PCBD1 (Pterin-4-alpha-carbinolamine dehydratase) in Macaca mulatta

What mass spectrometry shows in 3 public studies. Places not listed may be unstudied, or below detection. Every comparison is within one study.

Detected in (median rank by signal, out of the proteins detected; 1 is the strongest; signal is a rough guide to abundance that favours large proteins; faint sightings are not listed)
• pituitary gland | no. 280 of 7200 (1 study)
• liver | no. 260 of 4900 (1 study)
• kidney | no. 420 of 5900 (1 study)
• hypothalamus | no. 440 of 6100 (1 study)
• adrenal gland | no. 480 of 7100 (1 study)
• thyroid gland | no. 410 of 5000 (1 study)
• fallopian tube | no. 570 of 6400 (1 study)
• pancreas | no. 540 of 5300 (1 study)
• heart | no. 460 of 3300 (1 study)
• lung | no. 630 of 6200 (1 study)
• entorhinal cortex | no. 300 of 1300 (1 study)
• dorsolateral prefrontal cortex | no. 280 of 1100 (1 study)
• superior temporal gyrus | no. 730 of 6000 (1 study)
• hippocampus | no. 720 of 5800 (1 study)
• ileocecum | no. 740 of 5300 (1 study)
• supramarginal gyrus | no. 820 of 6200 (1 study)
• thymus | no. 910 of 6800 (1 study)
• stomach | no. 920 of 6600 (1 study)
• skin of back | no. 830 of 5300 (1 study)
• uterus | no. 830 of 4800 (1 study)
• cecum | no. 1000 of 6500 (1 study)
• duodenum | no. 1200 of 5900 (1 study)
• femoral artery | no. 960 of 3500 (1 study)
• carotid artery | no. 1100 of 4500 (1 study)
• aortic arch | no. 1200 of 4800 (1 study)
• frontal pole | no. 1300 of 6000 (1 study)
• skeletal muscle | no. 770 of 2000 (1 study)
• ovary | no. 1100 of 4400 (1 study)
• seminal plasma | no. 790 of 1600 (1 study)
• primary visual cortex | no. 720 of 1200 (1 study)
• femoral vein | no. 1200 of 3300 (1 study)
• facial skin | no. 1400 of 3400 (1 study)
• spleen | no. 2100 of 6400 (1 study)

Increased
• ovary of female rhesus macaques | elderly (23-27 years) vs juvenile (3 years) | 2.7× (n=4)